# NCU07319 (Coatomer subunit beta') in Neurospora crassa [Q7SA43]

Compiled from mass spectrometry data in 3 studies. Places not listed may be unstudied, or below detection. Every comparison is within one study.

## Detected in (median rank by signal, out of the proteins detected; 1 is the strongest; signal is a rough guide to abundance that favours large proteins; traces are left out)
• conidia | no. 190 of 3600 (1 study)
• mycelium | no. 300 of 3600 (1 study)
• cultured cells | no. 320 of 3200 (2 studies, 280 to 370)